**PE P-18:1_17:1**

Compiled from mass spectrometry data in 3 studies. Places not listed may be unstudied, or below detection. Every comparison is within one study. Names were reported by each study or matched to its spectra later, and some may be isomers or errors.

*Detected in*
subcutaneous adipose tissue (Homo sapiens) | 1 study
visceral adipose tissue (Homo sapiens) | 1 study
superior frontal grey matter (Homo sapiens) | 1 study
superior frontal white matter (Homo sapiens) | 1 study
superior parietal grey matter (Homo sapiens) | 1 study
superior parietal white matter (Homo sapiens) | 1 study
ear skin (Mus musculus) | 1 study

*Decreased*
subcutaneous white adipose tissue pools from humans; obese vs lean, subcutaneous depot: 3.3× (n=3)

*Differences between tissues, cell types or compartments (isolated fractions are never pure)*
Homo sapiens; visceral vs subcutaneous adipose tissue, obese: 4.2× higher (n=6)